## ZNF146 (Zinc finger protein OZF) in Homo sapiens

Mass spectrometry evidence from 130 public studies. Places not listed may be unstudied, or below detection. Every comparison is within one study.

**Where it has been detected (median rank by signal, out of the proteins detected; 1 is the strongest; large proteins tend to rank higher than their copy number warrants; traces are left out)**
- Merkel cell carcinoma xenograft tumor (Homo sapiens with Mus musculus) [#2300 of 11000 (1 study)]
- 2-cell embryo [#2500 of 6100 (1 study)]
- TEX cells [#2900 of 6800 (1 study)]
- blastocyst [#2800 of 5800 (1 study)]
- telencephalic organoids [#2900 of 5900 (1 study)]
- acute myeloid leukemia cells [#2500 of 4300 (1 study)]
- CD34+ hematopoietic stem/progenitor cells [#3300 of 7000 (1 study)]
- BE(2)-C cells [#3500 of 7400 (1 study)]
- SEM cells [#3700 of 8100 (1 study)]
- SUM159PT cells [#3300 of 6400 (1 study)]
- OVCAR-3 cells [#3600 of 7300 (1 study)]
- iPSC-derived cardiomyocytes [#3900 of 8600 (2 studies, 2100 to 5800)]
- cancer cell lines [#3600 of 7300 (1 study)]
- Kasumi-1 cells [#3300 of 5900 (1 study)]
- RD cells [#3100 of 5100 (1 study)]
- RS4;11 cells [#3300 of 5800 (1 study)]
- MD55A3 cells [#3800 of 7700 (1 study)]
- trophectoderm-like cells [#4200 of 8600 (1 study)]
- HL-60 cells [#3400 of 5700 (1 study)]
- OV231 cells [#3800 of 7200 (1 study)]
- Flp-In T-REx 293 cells [#4200 of 8300 (1 study)]
- 293T cells (Homo sapiens with Severe acute respiratory syndrome coronavirus 2) [#4000 of 7600 (1 study)]
- SW480 cells [#4100 of 7900 (1 study)]
- germinal vesicle oocytes [#3600 of 6000 (1 study)]
- neural progenitor cells [#3800 of 6700 (2 studies, 3600 to 4000)]
- HPAC cells [#3600 of 6100 (1 study)]
- HEK293T cells [#4000 of 7300 (7 studies, 3500 to 4800)]
- SW620 cells [#4200 of 7900 (1 study)]
- PLB-985 cells [#3700 of 5900 (1 study)]
- 293T cells [#4200 of 7600 (1 study)]
- induced pluripotent stem cells [#4300 of 7900 (7 studies, 4000 to 5300)]
- Huh7 cells (Homo sapiens with Severe acute respiratory syndrome coronavirus 2) [#4200 of 7600 (1 study)]
- THP-1 cells [#3900 of 6300 (4 studies, 3200 to 4000)]
- Huh7 cells [#4300 of 7600 (1 study)]
- A549 cells (Homo sapiens with Influenza A virus) [#4500 of 8600 (1 study)]
- UT-7 cells [#3800 of 5900 (1 study)]
- EOL-1 cells [#3800 of 5900 (1 study)]
- K562 cells [#4600 of 8300 (2 studies, 3400 to 5700)]
- NCI-H660 cells [#4900 of 9500 (1 study)]
- pluripotent stem cells [#3800 of 5600 (1 study)]
- HCT116 cells [#4600 of 8100 (4 studies, 3200 to 6400)]
- OCI-AML3 cells [#4000 of 6000 (1 study)]
- KG-1 cells [#4000 of 6000 (1 study)]
- SIG-M5 cells [#3900 of 5800 (1 study)]
- ME-1 cells [#3900 of 5800 (1 study)]
- U-937 cells [#4200 of 6500 (2 studies, 4100 to 4300)]
- MV4-11 cells [#4200 of 6700 (2 studies, 3500 to 5000)]
- HAP1 cells [#4400 of 7100 (4 studies, 4000 to 5600)]
- MOLM-13 cells [#4000 of 5800 (1 study)]
- NB4 cells [#4000 of 6000 (1 study)]
- KG-1a cells [#4000 of 6000 (1 study)]
- NB1 cells [#4300 of 6700 (1 study)]
- iPSC-derived midbrain progenitor cells [#4300 of 6700 (1 study)]
- MM6 cells [#4100 of 5900 (1 study)]
- mesenchymal stem cells [#4600 of 7500 (1 study)]
- SNU-C5 cells (Homo sapiens with Escherichia coli) [#5200 of 9100 (1 study)]
- MCF7 cells [#5000 of 8700 (2 studies, 4800 to 5200)]
- Mono-Mac-6 cells [#4200 of 6000 (1 study)]
- SNU-C5 cells [#4800 of 8000 (1 study)]
- HEK293 cells [#4900 of 8100 (11 studies, middle half 3800 to 5500)]
- medulloblastoma [#5000 of 8200 (1 study)]
- RC-K8 cells [#4900 of 7800 (1 study)]
- medulloblastoma tumor [#5100 of 8300 (1 study)]
- Jurkat cells [#4500 of 6500 (1 study)]
- OCI-Ly1 cells [#5000 of 7900 (1 study)]
- D283 Med cells [#5600 of 9600 (1 study)]
- NALM-6 cells [#5100 of 8100 (1 study)]
- KBM-7 cells [#5000 of 7500 (1 study)]
- embryonic stem cells [#5500 of 9300 (2 studies, 5400 to 5600)]
- A549 cells [#4800 of 7100 (2 studies, 4100 to 5600)]
- MEL202 R625G-DEG cells [#5100 of 7900 (1 study)]
- BT-20 cells [#5300 of 8100 (1 study)]
- PANC-1 cells [#5400 of 8400 (1 study)]
- SH-SY5Y cells [#5100 of 7500 (7 studies, 3300 to 6300)]
- iPSC-derived neuronal cells [#5200 of 7600 (1 study)]
- JJN-3 cells [#5500 of 8400 (1 study)]
- mobilized peripheral blood CD34+ cells [#5500 of 8300 (1 study)]
- head and neck squamous cell carcinoma tumor [#5800 of 9200 (1 study)]
- embryoid bodies [#5900 of 9500 (1 study)]
- MDA-MB-468 cells [#6400 of 11000 (1 study)]
- 1321N1 cells [#6500 of 11000 (1 study)]
- LS180 cells [#6900 of 11000 (1 study)]

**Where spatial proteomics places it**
- nucleus [NCI-H1975 cells, NCI-H2009 cells, Flp-In 293 cells, HEK293 cells, iNeurons]
- high-density nucleosol, including ribosome [HCC827 cells, NCI-H322 cells]

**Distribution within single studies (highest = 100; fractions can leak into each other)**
- autonomic ganglia cancer cell lines 100, haematopoietic and lymphoid cancer cell lines 90, bone cancer cell lines 88, stomach cancer cell lines 83, down to thyroid cancer cells 24
- HCC1187 cells 100, HCC70 cells 62, HCC1569 cells 61, BT-549 cells 54, down to HCC1937 cells 37
- CAL-51 cells 100, BT-20 cells 69, HCC1143 cells 60, MDA-MB-157 cells 59, down to T47D cells 30
- fractions of neural stem cells: nucleus 100, whole 28, cytosol 14

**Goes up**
- heat shock vs control — crude chromatin fraction of human HEK293 cells — 3.5x (n=3)
- heat shock followed by recovery vs control — crude chromatin fraction of human HEK293 cells — 3.6x (n=3)
- cPDS vs untreated — human HEK293T cells — 1.6x (n=5)
- Torin2 (24 h) vs DMSO — human HMC3 microglial cells — 1.8x (n=3)
- 8 uM Bortezomib (4 h) vs untreated, senescent cells — human IMR90 lung fibroblasts — 1.6x (n=4)
- iPSC 201B7 vs parental dermal fibroblasts — human induced pluripotent stem cells 201B7 vs human dermal fibroblasts HDF1388 in culture — 2.2x (n=3)
- day 7 of neuronal differentiation vs undifferentiated iPSCs — human KOLF2.1J iPSCs differentiated into neurons in culture — 1.8x (n=5)
- MALAT1 knockdown vs negative control — human LM3 hepatocellular carcinoma cells — 3.9x (n=3)
- large cell neuroendocrine carcinoma vs adenocarcinoma — early-stage non-small cell lung cancer tumours — 1.8x (n=10)

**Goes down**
- riboflavin-deficient vs 1 µM riboflavin medium, 144 h — human A375 melanoma cells — 1.9x (n=5)
- SARS-CoV-2 infection (24 h) vs uninfected — human A549-ACE2 cells — 1.5x (n=2)
- EBV infection (2 days) vs uninfected — primary B cells isolated from human peripheral blood and cultured — 1.4x (n=3)
- EBV infection (4 days) vs uninfected — primary B cells isolated from human peripheral blood and cultured — 2.1x (n=3)
- EBV infection (7 days) vs uninfected — primary B cells isolated from human peripheral blood and cultured — 2.2x (n=3)
- EBV infection (14 days) vs uninfected — primary B cells isolated from human peripheral blood and cultured — 2.2x (n=3)
- EBV infection (28 days) vs uninfected — primary B cells isolated from human peripheral blood and cultured — 2.6x (n=3)
- day 70 vs day 0 of differentiation — human cerebral organoids derived from stem cells — 2x (n=4)
- day 120 vs day 0 of differentiation — human cerebral organoids derived from stem cells — 1.7x (n=4)
- embryoid body differentiation vs undifferentiated stem cells — embryoid bodies differentiated from human HS980 embryonic stem cells vs human HS980 embryonic stem cells — 1.7x (n=3)
- CC-885 (1 µM, 24 h) vs DMSO — human HEK293 cells — 1.3x (n=3)
- chronic heat stress 39 °C for 4 days vs 37 °C, Hsp90α knockout — human HEK293T cells — 1.7x (n=3)
- chronic heat stress 39 °C for 4 days vs 37 °C, Hsp90β knockout — human HEK293T cells — 1.9x (n=3)
- MARCHF6 knockout vs non-targeting control — human HEK293T cells — 1.6x (n=3)
- replicative senescent vs proliferative — NP-40-insoluble fraction of human IMR90 lung fibroblasts — 2.2x (n=4)
- replicative senescent vs proliferative, both ATP-supplemented — NP-40-insoluble fraction of human IMR90 lung fibroblasts — 2.6x (n=4)
- Inflachromene (5 days) vs untreated — proliferative early-passage human IMR90 lung fibroblasts — quantified only in untreated (n=3)
- replicative senescence vs proliferative — human IMR90 lung fibroblasts — 1.5x (n=4)
- induced hepatocytes vs iPSCs, both control — induced hepatocytes differentiated from human iPSCs in culture vs human induced pluripotent stem cells — 5.9x (n=5)
- Ngn2-induced neurons (18 days) vs hiPSCs — human hiPSC-derived Ngn2-induced neurons vs human hiPSCs — 3.6x (n=2)
- day 7 of neuronal induction vs undifferentiated iPSCs — human iPSC-derived cells carrying doxycycline-inducible NGN2, cultured feeder-free — 3.8x (n=3)
- day 14 of neuronal induction vs undifferentiated iPSCs — human iPSC-derived cells carrying doxycycline-inducible NGN2, cultured feeder-free — 2.4x (n=3)
- day 60 vs day 5 of maturation, wild type — human iPSC-derived cardiomyocytes — 5.9x (n=3)
- day 17 of differentiation vs day 0 — human induced pluripotent stem cells differentiated into keratinocytes in culture — 1.7x (n=5)
- passage 0 vs day 17 of differentiation — human induced pluripotent stem cells differentiated into keratinocytes in culture — 1.7x (n=5)
- day 21 of neuronal differentiation vs undifferentiated iPSCs — human KOLF2.1J iPSCs differentiated into neurons in culture — 1.7x (n=5)
- compound T (48 h) vs DMSO — human LNCaP cells — 1.7x (n=3)
- palbociclib (7 days) vs DMSO, in serum-containing medium — human MDA-MB-231 breast cancer cells — 4.6x (n=2)
- palbociclib (7 days) vs DMSO, serum-free medium for the last 24 h — human MDA-MB-231 breast cancer cells — 2.7x (n=3)
- PRLX-93936 (500 nM, 10 h) vs DMSO — human PANC-1 pancreatic cancer cells — 1.7x (n=3)
- RMC-7977 (168 h) vs DMSO — human PANC-1 pancreatic cancer cells — 2.6x (n=3)
- 5 uM brequinar (24 h) vs DMSO — human PaTu-8902 pancreatic cancer cells — 1.3x (n=3)
- day 18 vs day 0 of neuronal induction, 2D culture — human ReNcell neural stem cells differentiated into neurons — 1.6x (n=2)
- FT671 vs DMSO, undifferentiated — human SH-SY5Y neuroblastoma cells — 20x (n=3)
- differentiation for 10 days vs undifferentiated, wild type — human SH-SY5Y neuroblastoma cells — 2.1x (n=3)
- 2% DMSO vs N2B27 medium without DMSO — human naive pluripotent stem cells differentiated in 2D culture toward trophectoderm — 1.8x
- H2O2 (60 min) vs untreated — chromatin fraction of human U2OS cells — quantified only in untreated (n=4)
- 1 nM R1881 for 28 h vs DMSO — human VCaP prostate cancer cells after 2 days in hormone-deprived medium — 1.9x (n=3)

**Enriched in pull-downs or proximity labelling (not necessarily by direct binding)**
- p62 pull-down vs IgG control, untreated cells — anti-p62 immunoprecipitates from human A549 cells vs IgG control immunoprecipitates from human A549 cells — 6.7x (n=4)
- EZH2 pull-down vs IgG control — anti-EZH2 pull-downs from human DIPG007 diffuse midline glioma cells vs anti-IgG control pull-downs from human DIPG007 diffuse midline glioma cells — 2.5x (n=3)
- GFP-METTL9 pull-down vs GFP alone — GFP-Trap pull-downs from human HEK-293 T-REx Flp-In cells — quantified only in GFP-METTL9 (n=3)
- full-length RNPS1-UltraID vs NLS-UltraID control — streptavidin pull-downs of biotinylated proteins from human HEK293 Flp-In T-REx cells expressing Myc-UltraID constructs — quantified only in RNPS1 full-length (n=4)
- FLAG-SCRIB pull-down vs control pull-down — anti-FLAG pull-downs from human HEK293T cells — 4.5x (n=9)
- GFP-TRIB2 pull-down vs GFP alone — anti-GFP pull-downs from human HEK293T cells transiently expressing GFP-fusion proteins — 17x (n=3)
- His6-Max pull-down vs His6-GFP control pull-down — His6-tagged bait pull-downs on m-IMAC columns from human MCF-7 cell lysate — 3.6x (n=3, technical repeats)
- HA-FLAG-CCNF pull-down vs HA-FLAG-TBC1D7 pull-down — anti-HA pull-downs from human SH-SY5Y cells stably expressing HA-FLAG-tagged proteins — quantified only in CCNF bait (n=3)
- RNF4-TULIP2 pull-down vs RNF4-TULIP2-ΔGG pull-down — Ni-NTA pull-downs of RNF4-TULIP2 constructs from human U2OS cells — 2.4x (n=2)

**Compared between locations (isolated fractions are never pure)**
- nucleus vs cytosol, resting cells — Homo sapiens CD4+ T cells — 6.1x higher (n=3)
- nucleus vs whole cell input — human neural stem cells — 3.5x higher (n=4)
- nucleus vs cytosol — human neural stem cells — 6.7x higher (n=4)